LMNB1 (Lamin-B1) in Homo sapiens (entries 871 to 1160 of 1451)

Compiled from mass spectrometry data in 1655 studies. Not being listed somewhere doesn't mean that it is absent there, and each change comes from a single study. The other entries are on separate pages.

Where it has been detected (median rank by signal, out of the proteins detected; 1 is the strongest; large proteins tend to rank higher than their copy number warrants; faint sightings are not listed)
* bile [no. 1200 of 2000 (2 studies, 1100 to 1300)]
* hippocampus [no. 1700 of 4200 (3 studies, 1200 to 2000)]
* anus [no. 1400 of 2600 (1 study)]
* white matter [no. 1600 of 3600 (3 studies, 1600 to 2000)]
* meninges [no. 1400 of 2800 (2 studies, 1200 to 1600)]
* occipital cortex [no. 1700 of 3800 (1 study)]
* interventricular septum [no. 2200 of 5400 (1 study)]
* left ventricle myocardium [no. 1600 of 2800 (1 study)]
* entorhinal cortex [no. 2200 of 4800 (1 study)]
* dorsolateral prefrontal cortex [no. 1700 of 2800 (1 study)]
* femoral artery [no. 1900 of 3600 (1 study)]
* parietal cortex [no. 1900 of 3700 (1 study)]
* sperm [no. 2200 of 4500 (4 studies, 1300 to 2300)]
* right atrial appendage [no. 2000 of 3900 (1 study)]
* CA1 region of hippocampus [no. 2500 of 5300 (1 study)]
* muscle-tendon tissue [no. 1900 of 3000 (1 study)]
* articular chondrocytes [no. 3000 of 7200 (1 study)]
* anterior lens capsule [no. 2600 of 5500 (1 study)]
* temporal cortex [no. 2500 of 4800 (2 studies, 2400 to 2600)]
* cultured adipocytes [no. 2800 of 6000 (1 study)]
* HFF cells infected with parasites (Toxoplasma gondii with Homo sapiens) [no. 2400 of 4000 (1 study)]
* middle temporal gyrus [no. 2200 of 3200 (1 study)]
* brainstem [no. 2500 of 4000 (1 study)]
* substantia nigra [no. 3100 of 5000 (2 studies, 2800 to 3400)]

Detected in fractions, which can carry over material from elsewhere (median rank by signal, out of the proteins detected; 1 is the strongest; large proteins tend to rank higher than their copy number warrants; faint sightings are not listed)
* fetal cortex cerebroids, soluble ECM fraction [no. 13 of 2800 (1 study)]
* RPE1 cells, chromatin [no. 19 of 4600 (1 study)]
* KBM-7 cells, chromatin [no. 19 of 3200 (1 study)]
* kidney organoids, extracellular matrix [no. 21 of 3500 (1 study)]
* NCI-H358 tumoroids, extracellular matrix extract [no. 24 of 2500 (1 study)]
* HEK293 cells, chromatin [no. 33 of 4500 (1 study)]
* RPE-1 cells, cell-derived extracellular matrix [no. 18 of 1200 (1 study)]
* HL-60 cells, nucleus [no. 22 of 1600 (2 studies, 18 to 25)]
* kidney organoids, cellular fraction [no. 35 of 4100 (1 study)]
* pancreatic cancer cell lines, nucleus [no. 30 of 2800 (1 study)]
* K562 cells, lysosomes [no. 37 of 3700 (1 study)]
* foreskin fibroblasts, nucleus [no. 45 of 4500 (1 study)]
* naive pluripotent stem cells, chromatin [no. 55 of 5600 (1 study)]
* breast, extracellular matrix [no. 17 of 540 (1 study)]
* BEAS-2B cells, nucleus [no. 45 of 3600 (1 study)]
* MCF7 cells, nucleus [no. 24 of 980 (1 study)]
* K562 cells, lysosomal insoluble fraction [no. 47 of 3600 (1 study)]
* KE-37 cells, centrosomes [no. 45 of 3000 (1 study)]
* HEK293F cells, nucleus [no. 60 of 5100 (1 study)]
* HCT116 cells, membranes [no. 41 of 2400 (1 study)]
* SU-DHL-5 cells, chromatin [no. 50 of 3400 (1 study)]
* Huh7 cells, nucleus [no. 58 of 4200 (1 study)]
* fibroblasts, nucleus [no. 74 of 6600 (1 study)]
* U2OS cells, nucleus [no. 44 of 2300 (2 studies, 32 to 57)]
* glioblastoma cells, mitochondria-associated membranes [no. 83 of 7500 (1 study)]
* fibroblasts, nucleus (Homo sapiens with Murine respirovirus) [no. 81 of 6600 (1 study)]
* coronary artery endothelial cells, nucleus [no. 34 of 1200 (1 study)]
* HEK293 cells, Sarkosyl-soluble fraction [no. 65 of 3300 (1 study)]
* HCT116 cells, nucleus [no. 68 of 3500 (3 studies, 20 to 93)]
* lung fibroblasts, extracellular matrix [no. 36 of 850 (1 study)]
* SH-SY5Y cells, extracellular neuromelanin-like granules [no. 56 of 1900 (1 study)]
* MDA-MB-231 cells, mitochondria [no. 61 of 2100 (1 study)]
* HEK293T cells, REEP5-positive ER membrane vesicles [no. 87 of 3700 (1 study)]
* HEK293T cells, microsomes [no. 120 of 6400 (1 study)]
* MDA-MB-231 cells, nucleus [no. 98 of 4600 (1 study)]
* IMR-90 cells, insoluble fraction [no. 120 of 7300 (1 study)]
* fetal cortex cerebroids, insoluble extracellular matrix fraction [no. 74 of 2500 (1 study)]
* keratinocytes, integrin adhesion complexes [no. 57 of 1500 (1 study)]
* MOLM-13 cells, mitochondria [no. 69 of 2100 (1 study)]
* MIA PaCa-2 cells, membranes [no. 75 of 2300 (1 study)]
* BLaER1 cells, chromatin [no. 110 of 4800 (1 study)]
* HEK293T cells, lysosomes [no. 91 of 2700 (1 study)]
* colorectal cancer cell lines, culture medium [no. 120 of 4100 (1 study)]
* U2OS cells, microtubule-enriched residue [no. 99 of 2800 (1 study)]
* iPSC-derived cardiac fibroblast matrix, decellularized extracellular matrix [no. 140 of 5700 (1 study)]
* KM12L4a cells, culture medium [no. 100 of 2700 (1 study)]
* fetal cortex cerebroids, cellular CHAPS-soluble fraction [no. 100 of 2700 (1 study)]
* T47D cells, mitochondria [no. 90 of 2100 (1 study)]
* engineered vascular tissue, ECM-enriched extract (guanidine) [no. 190 of 7800 (1 study)]
* iPSC-derived cortical neurons, insoluble fraction [no. 120 of 3200 (1 study)]
* LS1034 cells, culture medium [no. 170 of 5700 (1 study)]
* K562 cells, NP-40-soluble fraction [no. 160 of 5400 (1 study)]
* circulating angiogenic cells, culture medium [no. 74 of 1100 (1 study)]
* U2OS cells, chromatin [no. 140 of 3600 (2 studies, 17 to 260)]
* hemodialysis filter membrane eluate, eluate [no. 76 of 1000 (1 study)]
* HL-60 cells, SMA-resistant membranes [no. 89 of 1400 (1 study)]
* PNT2 cells, membranes [no. 130 of 3000 (1 study)]
* Jurkat cells, SMA-resistant membranes [no. 94 of 1500 (1 study)]
* KU812 cells, RNA-binding proteome [no. 93 of 1400 (1 study)]
* NCI-H358 cells in decellularized lung scaffold, extracellular matrix extract (Homo sapiens with Rattus norvegicus) [no. 140 of 3000 (1 study)]
* Caco-2 cells, membranes [no. 130 of 2600 (1 study)]
* MDA-MB-468 cells, culture medium [no. 120 of 2400 (1 study)]
* HCT116 cells, mitochondria [no. 82 of 1000 (1 study)]
* BV-173 cells, cell surface [no. 130 of 2500 (1 study)]
* Jurkat cells, extracellular vesicles [no. 190 of 4600 (1 study)]
* RS4;11 cells, cell surface [no. 150 of 2600 (1 study)]
* H1299 cells, nuclear inclusions [no. 170 of 3300 (1 study)]
* 3D bone model, culture medium [no. 140 of 2300 (1 study)]
* SUP-B15 cells, cell surface [no. 150 of 2300 (1 study)]
* lung cancer cell lines, culture medium [no. 210 of 4100 (1 study)]
* U2OS cells, SDS-insoluble fraction [no. 100 of 1000 (1 study)]
* BxPC-3 cells, culture medium [no. 160 of 2600 (1 study)]
* A549 cells, nucleus [no. 130 of 1500 (1 study)]
* pancreatic cancer cells, culture medium [no. 120 of 1300 (1 study)]
* PANC-1 cells, culture medium [no. 180 of 2800 (1 study)]
* NCCIT cells, membranes [no. 200 of 3400 (1 study)]
* breast cancer bone metastatic cells, Dact1 condensates [no. 120 of 1100 (1 study)]
* HEK293 cells, culture medium [no. 160 of 1900 (2 studies, 120 to 190)]
* NGP cells, plasma membrane [no. 270 of 5500 (1 study)]
* MCF-12F cells, mitochondria [no. 170 of 2100 (1 study)]
* SK-BR-3 cells, membranes [no. 180 of 2500 (1 study)]
* UM-UC-3 cells, extracellular matrix [no. 96 of 650 (1 study)]
* pancreatic cancer stem cells, culture medium [no. 140 of 1400 (1 study)]
* IMR-5 cells, plasma membrane [no. 260 of 4500 (1 study)]
* BEL-1 cells, cell surface [no. 180 of 2300 (1 study)]
* HEK293 cells, exported nanoparticle-condensate complexes [no. 200 of 2500 (1 study)]
* MIA PaCa-2 cells, culture medium [no. 200 of 2500 (3 studies, 180 to 250)]
* retina, lysis buffer extract [no. 260 of 4400 (1 study)]
* 1411H cells, culture medium [no. 120 of 990 (1 study)]
* iPSC-derived astrocytes, culture medium [no. 220 of 3100 (1 study)]
* cerebral cortex, microvessels [no. 310 of 6100 (1 study)]
* dermal fibroblasts, extracellular matrix [no. 150 of 1400 (1 study)]
* SEM cells, cell surface [no. 200 of 2400 (1 study)]
* induced pluripotent stem cells, culture medium [no. 160 of 1600 (1 study)]
* liver, mitochondria [no. 91 of 480 (1 study)]
* HNSCC cell lines, culture medium [no. 230 of 3000 (1 study)]
* HEK293F cells, microsomes [no. 250 of 3500 (1 study)]
* NLF cells, plasma membrane [no. 280 of 4300 (1 study)]
* glioblastoma cells, culture medium [no. 210 of 2300 (2 studies, 150 to 260)]
* liver, RIPA-insoluble fraction [no. 170 of 1600 (1 study)]
* rhabdomyosarcoma cells, membranes [no. 290 of 4500 (1 study)]
* monocyte-derived macrophages, cell surface [no. 130 of 890 (1 study)]
* myotubes, culture medium [no. 230 of 2500 (1 study)]
* Huh7 cells, culture medium [no. 180 of 1400 (1 study)]
* SUM159PT cells, lipid droplets [no. 120 of 620 (1 study)]
* brain microvascular endothelial cells, culture medium [no. 200 of 1700 (1 study)]
* retina, RIPA buffer extract [no. 330 of 4600 (1 study)]
* 16HBE14o- cells, extracellular vesicles [no. 170 of 1200 (1 study)]
* HT-29 cells, culture medium [no. 230 of 2200 (1 study)]
* NALM-6 cells, SMA-resistant membranes [no. 120 of 580 (1 study)]
* pancreatic cancer cell lines, culture medium [no. 270 of 2900 (2 studies, 190 to 350)]
* cancer-associated fibroblasts, culture medium [no. 320 of 4100 (1 study)]
* neuroblastoma tumoroids, culture medium [no. 180 of 1200 (1 study)]
* skin, soluble ECM extract [no. 130 of 700 (1 study)]
* neutrophils, neutrophil extracellular traps [no. 130 of 640 (1 study)]
* HBEC34-KT cells, culture medium [no. 370 of 5000 (1 study)]
* aorta, whole extract [no. 180 of 1200 (1 study)]
* COLO 205 cells, culture medium [no. 250 of 2200 (1 study)]
* KOPN-8 cells, cell surface [no. 250 of 2100 (1 study)]
* liver, low-speed pellet [no. 320 of 3600 (1 study)]
* pancreatic cancer cell lines, cell surface [no. 320 of 3600 (1 study)]
* fibroblasts, mitochondria [no. 270 of 2300 (1 study)]
* MCF7 cells, membrane and organelle fraction [no. 240 of 1800 (1 study)]
* leukocyte- and platelet-rich fibrin, culture medium [no. 170 of 900 (1 study)]
* hippocampus, lysis buffer extract [no. 370 of 4300 (1 study)]
* apoptotic bodies, extracellular vesicles [no. 280 of 2200 (1 study)]
* PC-3 cells, membranes [no. 400 of 4600 (1 study)]
* H1299 cells, extracellular vesicles [no. 150 of 640 (1 study)]
* Ewing sarcoma xenograft tumors, plasma membrane (Homo sapiens with Mus musculus) [no. 260 of 1800 (1 study)]
* MDS-L cells, nucleus [no. 310 of 2400 (1 study)]
* A549 cells, late endosomes (Homo sapiens with Influenza A virus) [no. 530 of 7200 (1 study)]
* U2OS cells, mitochondria [no. 290 of 2100 (1 study)]
* SUIT-2 cells, culture medium [no. 280 of 1900 (1 study)]
* HaCaT cells, culture medium [no. 220 of 1100 (3 studies, 180 to 270)]
* K562 cells, SMA-resistant membranes [no. 170 of 710 (1 study)]
* SW1573 cells, culture medium [no. 200 of 970 (1 study)]
* EBV B lymphoblastoid cells, cell surface [no. 340 of 2700 (1 study)]
* THP-1 cells, culture medium [no. 290 of 2000 (1 study)]
* LoVo cells, culture medium [no. 300 of 2100 (1 study)]
* HCT116 cells, culture medium [no. 330 of 2400 (2 studies, 310 to 340)]
* endothelial cells, soluble fraction [no. 150 of 530 (1 study)]
* TOM-1 cells, cell surface [no. 330 of 2300 (1 study)]
* frontal cortex, sarkosyl-insoluble fraction [no. 180 of 720 (1 study)]
* L363 cells, cell surface [no. 370 of 3000 (1 study)]
* breast cancer cell lines, culture medium [no. 260 of 1500 (1 study)]
* KG-1a cells, SMA-resistant membranes [no. 350 of 2700 (1 study)]
* JEG-3 cells, extracellular vesicles (Homo sapiens with Zika virus) [no. 280 of 1600 (1 study)]
* pancreatic ductal adenocarcinoma cells, secretome [no. 390 of 3100 (1 study)]
* MDA-MB-231 cells, culture medium [no. 370 of 2800 (2 studies, 340 to 410)]
* trophectoderm stem cells, nanovesicles [no. 320 of 2100 (1 study)]
* P493-6 cells, membranes [no. 380 of 2700 (1 study)]
* LN-308 cells, culture medium [no. 230 of 1100 (1 study)]
* SW480 cells, culture medium [no. 440 of 3700 (2 studies, 320 to 570)]
* 16HBE14o- cells, microvesicles [no. 460 of 3800 (1 study)]
* Caco-2 cells, culture medium [no. 340 of 2100 (2 studies, 190 to 500)]
* RPE1 cells, DNA-protein cross-links [no. 360 of 2200 (1 study)]
* dental pulp stem cells, culture medium [no. 360 of 2300 (1 study)]
* MEG-01 cells, secretome [no. 370 of 2300 (1 study)]
* WI-26 fibroblasts, culture medium [no. 340 of 2000 (1 study)]
* THP-1 macrophages, culture medium [no. 260 of 1100 (2 studies, 170 to 340)]
* lung, soluble fraction [no. 370 of 2300 (1 study)]
* REH cells, cell surface [no. 370 of 2300 (1 study)]
* SH-SY5Y cells, cell surface [no. 380 of 2300 (1 study)]
* PLB-985 cells, extracellular vesicles [no. 310 of 1500 (1 study)]
* hippocampus, RIPA buffer extract [no. 520 of 4200 (1 study)]
* kidney tubulointerstitium, extracellular matrix-enriched fraction [no. 320 of 1500 (1 study)]
* placenta, extracellular matrix [no. 270 of 1100 (1 study)]
* HS-5 cells, culture medium [no. 360 of 1900 (1 study)]
* ARH-77 cells, cell surface [no. 420 of 2500 (1 study)]
* JEG-3 cells, extracellular vesicles [no. 340 of 1600 (1 study)]
* iPSC-derived motor neurons, synaptosomes [no. 490 of 3300 (1 study)]
* OE21 cells, culture medium [no. 300 of 1200 (1 study)]
* spinal microtissues, culture medium [no. 250 of 830 (1 study)]
* H522 cells, culture medium [no. 310 of 1300 (1 study)]
* MCF7 cells, extracellular vesicles [no. 450 of 2600 (1 study)]
* MHCC97L cells, culture medium [no. 300 of 1100 (1 study)]
* LAPC-4 cells, extracellular vesicles [no. 670 of 5600 (1 study)]
* THP-1 macrophages, lipid droplets [no. 360 of 1600 (1 study)]
* iPSC-derived cardiomyocytes, culture medium [no. 350 of 1500 (1 study)]
* ASC52telo cells, extracellular vesicles [no. 560 of 3700 (1 study)]
* HEK293 cells, mitochondria [no. 520 of 3100 (6 studies, 33 to 560)]
* plasma cells, cell surface [no. 570 of 3500 (1 study)]
* HEK293 cells, nucleoplasm [no. 590 of 3700 (2 studies, 25 to 1200)]
* HEK293 cells, soluble fraction [no. 640 of 4300 (1 study)]
* colorectal cancer organoids, culture medium [no. 590 of 3700 (1 study)]
* PC-3 cells, extracellular vesicles [no. 580 of 3600 (1 study)]
* PLB-985 cells, extracellular vesicles (Homo sapiens with Aspergillus fumigatus) [no. 380 of 1500 (1 study)]
* HEK293T cells, gel filtration complex fractions [no. 390 of 1500 (1 study)]
* RPMI 8226 cells, cell surface [no. 530 of 2900 (2 studies, 500 to 570)]
* bone marrow mesenchymal stromal cells, culture medium [no. 440 of 1900 (1 study)]
* OMM2.5 cells, extracellular vesicles [no. 400 of 1600 (1 study)]
* NCI-H2081 cells, culture medium [no. 380 of 1400 (1 study)]
* MIA PaCa-2 cells, soluble fraction [no. 450 of 2000 (1 study)]
* stomach, ultrafiltrate below 10 kDa [no. 420 of 1700 (1 study)]
* A549 cells, early endosomes (Homo sapiens with Influenza A virus) [no. 890 of 7400 (1 study)]
* fibroblasts, organelles [no. 850 of 6700 (1 study)]
* SH-SY5Y cells, plasma membrane [no. 710 of 4600 (1 study)]
* liver, RIPA-soluble fraction [no. 500 of 2200 (1 study)]
* HT-29 cells, extracellular vesicles [no. 510 of 2300 (1 study)]
* SHEP21N cells, membranes [no. 610 of 3200 (1 study)]
* H2228 cells, culture medium [no. 390 of 1300 (1 study)]
* U937 cells, culture medium [no. 520 of 2100 (1 study)]
* HCC4018 cells, culture medium [no. 440 of 1500 (1 study)]
* HUVEC, extracellular matrix deposit [no. 480 of 1700 (1 study)]
* HAP1 cells, mitochondria [no. 610 of 2700 (1 study)]
* Man-13 embryonic stem cells, culture medium [no. 570 of 2300 (1 study)]
* HPDE cells, culture medium [no. 520 of 2000 (1 study)]
* LNCaP cells, extracellular vesicles [no. 740 of 3800 (1 study)]
* Kelly cells, plasma membrane [no. 690 of 3400 (1 study)]
* HIPEC cells, extracellular vesicles (Homo sapiens with Human betaherpesvirus 5) [no. 580 of 2300 (1 study)]
* bronchial epithelial cells, mucus [no. 760 of 4000 (1 study)]
* HUVEC, culture medium [no. 680 of 3100 (1 study)]
* HEK293 cells, polysome fractions 9-10 [no. 660 of 2900 (1 study)]
* LoVo cells, extracellular vesicles [no. 550 of 2000 (1 study)]
* HEK293 cells, polysome fractions 11-20 [no. 600 of 2300 (1 study)]
* HIPEC cells, extracellular vesicles [no. 610 of 2200 (1 study)]
* iPSC-derived astrocytes, extracellular vesicles (Homo sapiens with JC polyomavirus) [no. 770 of 3600 (1 study)]
* AMO-1 cells, cell surface [no. 680 of 2600 (3 studies, 590 to 870)]
* brain microvascular endothelial cells, extracellular vesicles [no. 730 of 2900 (1 study)]
* 16HBE14o- cells, microvesicles (Homo sapiens with Mycobacteroides abscessus) [no. 920 of 4500 (1 study)]
* stem cells from human exfoliated deciduous teeth, culture medium [no. 630 of 2100 (1 study)]
* HD-MB03 cells, nucleus [no. 640 of 2200 (1 study)]
* fibroblasts, organelles (Homo sapiens with Murine respirovirus) [no. 1200 of 6700 (1 study)]
* NB-EBC1 cells, plasma membrane [no. 1000 of 5000 (1 study)]
* MOLM-14 cells, extracellular vesicles [no. 780 of 2800 (1 study)]
* neuroblastoma xenograft, plasma membrane [no. 960 of 4300 (1 study)]
* nasal epithelial cells, mucus [no. 950 of 4000 (1 study)]
* HEK293 cells, cytosol [no. 900 of 3500 (1 study)]
* SK-N-BE(2)-C cells, plasma membrane [no. 1100 of 4900 (1 study)]
* Huh7 cells, cytoplasm [no. 1300 of 5700 (1 study)]
* MDA-MB-231 cells, cytosol [no. 1200 of 4200 (1 study)]
* NBL-S cells, plasma membrane [no. 1400 of 4800 (1 study)]
* metastatic melanoma tissue, extracellular vesicles [no. 1800 of 6000 (1 study)]
* engineered vascular tissue, soluble extract [no. 2300 of 8100 (1 study)]

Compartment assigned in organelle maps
* nucleus [NCI-H1975 cells, NCI-H2009 cells, MRC-5 cells, U2OS cells, liver, HEK293 cells, SGBS adipocytes, SGBS preadipocytes, iNeurons, HCT116 cells]
* chromatin [THP-1 cells, CFBE41o- cells, A549 cells]

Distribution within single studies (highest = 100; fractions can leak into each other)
* endometrium cancer cell lines 100, bone cancer cell lines 84, urinary tract cancer cells 73, ovary cancer cell lines 71, down to pleura cancer cell lines 33
* neural progenitor cells 100, cortical neurons 55, induced pluripotent stem cells 42
* Kupffer cells 100, liver sinusoidal endothelial cells 16, hepatocytes 14, hepatic stellate cells 7
* embryoid bodies 100, induced pluripotent stem cells 73, foreskin fibroblasts 42
* embryoid bodies 100, embryonic stem cells 77, foreskin fibroblasts 47
* embryoid bodies 100, embryonic stem cells 91, foreskin fibroblasts 51
* RS4;11 cells cell surface 100, SUP-B15 cells cell surface 86, SEM cells cell surface 68, BEL-1 cells cell surface 59, down to REH cells cell surface 30
* MOLM-13 cells 100, MV4-11 cells 88, OCI-AML2 cells 85, SIG-M5 cells 83, down to SET-2 cells 23
* RPMI-7951 cells 100, A375 cells 94, SH-4 cells 53, SK-MEL-1 cells 50, down to SK-MEL-3 cells 29
* 2102Ep cells 100, embryonic stem cells 68, foreskin fibroblasts 31
* medial ganglionic eminence 100, lateral ganglionic eminence 95, cerebral cortex 94, striatum 72, down to spinal cord 30
* HFE cells 100, MKN cells 69, NUGC cells 50
* induced pluripotent stem cells 100, iPSC-derived endothelial cells 36, HUVEC 24
* Jurkat cells 100, SK-N-AS cells 52, HEK293T cells 47, CAL-33 cells 45
* stromal vascular fraction 100, white adipose tissue 26, adipocytes 4
* SNU-387 cells 100, Hep3B cells 69, HLE cells 67, HepG2 cells 63, down to PLC/PRF/5 cells 24
* Jurkat cells 100, LPS141 cells 91, MCF7 cells 86, K562 cells 83, down to NCI-H1975 cells 45
* colorectal cancer cell lines culture medium 100, lung cancer cell lines culture medium 73, pancreatic cancer cell lines culture medium 72, cancer-associated fibroblasts culture medium 55
* Panc 10.05 cells 100, SW1990 cells 97, HPAC cells 83, MIA PaCa-2 cells 68, down to AsPC-1 cells 47
* SNU-387 cells 100, PH5CH-LTm cells 80, PH5CM-LTb1 cells 73, Hep3B cells 69, down to PLC/PRF/5 cells 24
* GIN8 cells 100, GIN28 cells 100, astrocytes 83, GIN31 cells 47
* astrocytes membranes 100, GIN8 cells membranes 23, GIN28 cells membranes 23
* A2780 cells 100, IGROV1 cells 99, OVSAHO cells 98, SK-OV-3 cells 76, down to JHOC-5 cells 41
* gastric tumor tissue immune cells 100, gastric tumor stroma 26, gastric tumor tissue 16
* fractions of neural stem cells: nucleus 100, whole 58, cytosol 10
* NOMO-1 cells 100, MOLM-16 cells 55, K562 cells 46
* fractions of HEK293T cells: REEP5-positive ER membrane vesicles 100, microsomes 44, whole 17
* fractions of MDA-MB-231 cells: large extracellular vesicles 100, blebbisomes 94, small extracellular vesicles 43, motile vesicles 30

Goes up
* HIV-1 and SARS-CoV-2 co-infection vs mock [primary human brain astrocytes cultured from healthy cortical tissue]: 1.6x (n=3)
* 7 days storage vs immediate processing, citrate tube [large extracellular vesicles isolated from blood plasma of healthy adults]: quantified only in Citrate 7 d (n=3)